Mus musculus Dnajc10 DnaJ homolog subfamily C member 10 [Q9DC23] (entries 1 to 158 of 317)

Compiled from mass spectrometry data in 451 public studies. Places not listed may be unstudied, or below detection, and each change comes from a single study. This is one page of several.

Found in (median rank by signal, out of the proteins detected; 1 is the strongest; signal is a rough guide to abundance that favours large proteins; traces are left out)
γδT17 cells [no. 62 of 6100 (1 study)]
Hoxb8 progenitor cells [no. 260 of 4800 (1 study)]
prostate [no. 230 of 3100 (2 studies, 160 to 300)]
KP-1 cells [no. 280 of 3600 (1 study)]
cortical astrocytes [no. 660 of 6500 (1 study)]
colon epithelium (Mus musculus with Citrobacter rodentium) [no. 700 of 6300 (1 study)]
MIN6 cells [no. 730 of 5600 (2 studies, 390 to 1100)]
lung adenocarcinoma cells [no. 730 of 5500 (1 study)]
Hoxb8-derived neutrophils [no. 620 of 3900 (1 study)]
AML cells [no. 800 of 5600 (1 study)]
lung fibroblasts [no. 910 of 7100 (1 study)]
spinal cord macrophages [no. 980 of 8400 (1 study)]
CLU177 cells [no. 710 of 4100 (1 study)]
sublingual gland [no. 690 of 3900 (1 study)]
cardiac endothelial cells [no. 560 of 2100 (1 study)]
lymph node fibroblastic reticular cells [no. 680 of 2800 (1 study)]
B16 cells [no. 1000 of 5600 (1 study)]
sperm [no. 880 of 4200 (3 studies, 130 to 980)]
KPK cells [no. 840 of 3700 (1 study)]
embryo head [no. 1200 of 7400 (1 study)]
spermatogonia [no. 1100 of 5900 (2 studies, 820 to 1400)]
calvarial osteoblasts [no. 1000 of 4800 (1 study)]
Th2 cells [no. 1300 of 7200 (2 studies, 1100 to 1500)]
mIMCD-3 cells [no. 1100 of 5100 (2 studies)]
tenocytes [no. 1200 of 6200 (1 study)]
pulmonary artery smooth muscle cells [no. 740 of 2200 (1 study)]
MH22a cells [no. 1200 of 6300 (1 study)]
reprogrammed hepatocytes [no. 980 of 3800 (1 study)]
neural stem cells [no. 1000 of 4000 (3 studies, 1000 to 2600)]
podocytes [no. 1200 of 5500 (2 studies, 1000 to 1400)]
hematopoietic progenitor cells [no. 1300 of 6600 (1 study)]
B16-F10 cells [no. 1400 of 7400 (1 study)]
bEnd.3 cells [no. 1200 of 5300 (2 studies, 1100 to 1300)]
gastric epithelial cells [no. 1100 of 4400 (1 study)]
round spermatids [no. 1300 of 6100 (2 studies, 1300 to 1400)]
N9 microglia [no. 1300 of 6300 (1 study)]
fibroblasts [no. 1400 of 6400 (2 studies, 1200 to 1500)]
Paneth cells (Mus musculus with Salmonella enterica) [no. 1200 of 4600 (1 study)]
mesangial cells [no. 1000 of 3500 (1 study)]
small cell lung cancer cells [no. 1300 of 5700 (1 study)]
thoracic aorta [no. 1600 of 7900 (1 study)]
Paneth cells [no. 1200 of 4600 (1 study)]
mini-oocytes [no. 1400 of 6000 (1 study)]
testis [no. 1300 of 5200 (9 studies, middle half 860 to 1700)]
Hoxb8-FL cells [no. 910 of 2600 (1 study)]
microglia [no. 1500 of 6800 (4 studies, 580 to 4300)]
liver endothelial cells [no. 1200 of 4100 (1 study)]
iKras PDAC cells [no. 1300 of 5100 (1 study)]
proximal colon [no. 1400 of 5900 (1 study)]
hepatoma cells [no. 1700 of 8600 (1 study)]
kidney medullary cells [no. 1200 of 4200 (1 study)]
Hoxb8-derived macrophages [no. 1300 of 5100 (2 studies, 1300 to 1400)]
bone marrow inflammatory monocytes [no. 1500 of 6700 (1 study)]
spinal cord neural stem cells [no. 1400 of 5400 (1 study)]
pancreatic cancer organoids [no. 1300 of 5100 (1 study)]
liver sinusoidal endothelial cells [no. 1500 of 6500 (1 study)]
peritoneal macrophages [no. 1600 of 6800 (1 study)]
NSC-34 cells [no. 1500 of 6300 (1 study)]
orthotopic ovarian tumor [no. 580 of 930 (1 study)]
C2C12 cells [no. 1500 of 6100 (2 studies, 1500 to 1600)]
skin fibroblasts [no. 1400 of 5400 (1 study)]
primary myoblasts [no. 1400 of 5000 (2 studies, 970 to 1800)]
colon epithelial cells [no. 1400 of 4700 (5 studies, 990 to 2500)]
glomerular endothelial cells [no. 1300 of 4000 (1 study)]
cerebral microvessels [no. 960 of 2300 (1 study)]
intestinal epithelial cells [no. 1700 of 7300 (1 study)]
embryonic fibroblasts [no. 1500 of 5300 (24 studies, middle half 1300 to 1700)]
pericytes [no. 1500 of 5000 (1 study)]
stomach [no. 1800 of 7700 (3 studies, 1500 to 1900)]
RAW264.7 cells [no. 1500 of 5100 (4 studies, 360 to 2900)]
NIH-3T3 cells [no. 1500 of 4900 (7 studies, 550 to 2900)]
distal colon [no. 1600 of 6000 (1 study)]
anterior presomitic mesoderm [no. 1800 of 7500 (1 study)]
LLC cells [no. 1600 of 5500 (1 study)]
bone marrow monocytes [no. 1400 of 4100 (1 study)]
colon (Mus musculus with Citrobacter rodentium) [no. 1500 of 4700 (1 study)]
spinal cord stem cell cultures [no. 1500 of 4900 (1 study)]
bone marrow pro/pre-B cells [no. 1400 of 4200 (1 study)]
peritoneal exudate cells [no. 1500 of 4700 (1 study)]
lymph node T cells [no. 1800 of 7000 (1 study)]
posterior presomitic mesoderm [no. 1900 of 7400 (1 study)]
somites [no. 1900 of 7500 (1 study)]
forebrain excitatory neurons [no. 1500 of 4700 (1 study)]
bone marrow [no. 1900 of 7600 (2 studies, 1500 to 2400)]
ileum [no. 1800 of 6100 (1 study)]
LM3 cells [no. 1700 of 5800 (1 study)]
pancreatic islets [no. 2000 of 7200 (4 studies, 1400 to 2700)]
Y1 cells [no. 1400 of 3400 (1 study)]
NCU10K cells [no. 1400 of 3600 (1 study)]
TtT/GF cells [no. 1000 of 2000 (1 study)]
kidney glomerulus [no. 2200 of 8800 (1 study)]
forebrain [no. 2100 of 7600 (1 study)]
circle of Willis [no. 1500 of 4000 (1 study)]
C2C12 myoblasts [no. 1000 of 1700 (1 study)]
retinal progenitor cells [no. 1700 of 4700 (1 study)]
preosteoclasts [no. 1800 of 5600 (1 study)]
granulosa cells [no. 1400 of 3200 (1 study)]
bone marrow-derived dendritic cells (Mus musculus with Murine coronavirus) [no. 1300 of 2600 (1 study)]
large intestine [no. 2100 of 7300 (1 study)]
glomeruli [no. 2500 of 9700 (1 study)]
MEF cells [no. 1800 of 5100 (1 study)]
jejunum [no. 2200 of 7600 (2 studies, 1000 to 3500)]
ML-1 cells [no. 2200 of 7000 (1 study)]
lung tumor-derived cells [no. 1200 of 2000 (1 study)]
cardiac outflow tract [no. 2100 of 6200 (1 study)]
cortical cultures [no. 1700 of 4200 (1 study)]
alveolar macrophages [no. 1700 of 4000 (1 study)]
ovary [no. 2300 of 6900 (2 studies, 1200 to 3300)]
bone marrow-derived macrophages [no. 2100 of 5600 (10 studies, middle half 1400 to 2300)]
Th17 cells [no. 1900 of 4600 (2 studies)]
pancreatic cancer cells [no. 2300 of 7100 (1 study)]
B cells [no. 2300 of 7000 (2 studies, 800 to 3900)]
AML12 cells [no. 1800 of 4100 (3 studies, 1600 to 2500)]
brain endothelial cells [no. 1800 of 4300 (5 studies, 1300 to 2000)]
peritoneal mast cells [no. 1900 of 4700 (1 study)]
pancreatic epithelial cells [no. 2100 of 5400 (1 study)]
activated splenocytes [no. 2000 of 5000 (1 study)]
dorsal root ganglion [no. 2500 of 7900 (3 studies, 1300 to 2700)]
nucleus pulposus [no. 1900 of 4300 (1 study)]
cancer-associated fibroblasts [no. 2100 of 5500 (1 study)]
cortical cultures (Mus musculus with Human alphaherpesvirus 1) [no. 1900 of 4100 (1 study)]
muscle stem cells [no. 2200 of 5900 (2 studies, 1800 to 2600)]
macrophages [no. 2200 of 5500 (2 studies, 1800 to 2500)]
Hepa 1-6 cells [no. 2300 of 6100 (2 studies, 2100 to 2500)]
gastruloids [no. 2100 of 5000 (1 study)]
intestinal organoids [no. 2200 of 5300 (2 studies, 1500 to 2800)]
MutuDC cells [no. 2400 of 6400 (1 study)]
tendon [no. 1800 of 3600 (1 study)]
spermatocytes [no. 2500 of 7000 (1 study)]
diaphragm [no. 2400 of 6100 (1 study)]
GT1-7 cells [no. 1800 of 3700 (1 study)]
cortical neurons (Mus musculus with West Nile virus) [no. 2100 of 4800 (1 study)]
C2C12 myotubes [no. 1900 of 3800 (3 studies, 1500 to 2100)]
IMG microglial cells [no. 2700 of 7700 (2 studies, 2200 to 3200)]
full-grown oocytes [no. 1900 of 3800 (2 studies, 1500 to 2300)]
splenic red pulp macrophages [no. 2500 of 6400 (1 study)]
intestinal crypts [no. 1900 of 3800 (2 studies, 1800 to 2000)]
lineage-negative bone marrow cells [no. 2000 of 4000 (1 study)]
kidney [no. 2600 of 6600 (9 studies, middle half 1900 to 3400)]
astrocytes [no. 2600 of 6800 (2 studies, 2200 to 3000)]
muscle satellite cells [no. 1600 of 2700 (1 study)]
head [no. 2400 of 5800 (1 study)]
forepaw [no. 1900 of 3500 (1 study)]
lung tumor [no. 2300 of 5000 (2 studies, 2100 to 2400)]
J774A.1 cells [no. 2500 of 5900 (1 study)]
colon [no. 2000 of 3900 (9 studies, middle half 1700 to 2700)]
neocortex [no. 2300 of 5100 (1 study)]
naive CD4+ T cells [no. 2100 of 4200 (2 studies, 1900 to 2400)]
small intestine epithelium [no. 2200 of 4200 (2 studies, 1900 to 2400)]
embryonic stem cells [no. 2400 of 5300 (19 studies, middle half 2000 to 2800)]
3T3-L1 adipocytes [no. 1800 of 3000 (1 study)]
bone marrow-derived dendritic cells [no. 1800 of 2900 (2 studies, 1400 to 2200)]
lung [no. 2700 of 6300 (15 studies, middle half 2400 to 3100)]
hippocampal neurons [no. 2900 of 7300 (2 studies, 2300 to 3400)]
thalamus [no. 3200 of 8800 (1 study)]
blood progenitor cells [no. 3100 of 8300 (1 study)]
blood basophils [no. 2100 of 3700 (1 study)]
fetal liver HSPCs [no. 2000 of 3300 (1 study)]